Title: Rattus norvegicus Amz2 – Archaemetzincin-2

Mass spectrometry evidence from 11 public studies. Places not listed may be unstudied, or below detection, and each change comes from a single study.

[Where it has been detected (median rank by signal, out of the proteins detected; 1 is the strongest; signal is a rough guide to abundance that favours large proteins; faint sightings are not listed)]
- lateral septum | rank 1800 of 3800 (1 study)
- frontal cortex | rank 2700 of 6700 (1 study)
- medial amygdala | rank 2200 of 4500 (1 study)
- cortical neurons | rank 2900 of 4700 (1 study)
- cerebellar white matter | rank 3100 of 4900 (1 study)
- cerebellum molecular layer | rank 3200 of 5100 (1 study)
- hippocampus | rank 4300 of 8500 (2 studies, 4300 to 4400)
- INS-1E cells | rank 5300 of 10000 (1 study)
- cultured neuronal cells | rank 4300 of 6300 (1 study)
- primitive heart tube | rank 4700 of 7100 (1 study)

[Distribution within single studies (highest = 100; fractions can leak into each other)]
- fractions of INS-1E cells: cytoplasm 100, whole 45, nucleus 17, membranes 14

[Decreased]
- thapsigargin 200 nM (16 h) vs untreated — rat INS-1E insulinoma cells — 1.6-fold (n=2)
- thapsigargin 200 nM (24 h) vs untreated — rat INS-1E insulinoma cells — 1.6-fold (n=2)

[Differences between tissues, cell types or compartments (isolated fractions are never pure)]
- cytoplasm vs total lysate — Rattus norvegicus INS-1E cells — 1.7-fold higher (n=3)
- membrane fraction vs total lysate — Rattus norvegicus INS-1E cells — 3.8-fold lower (n=3)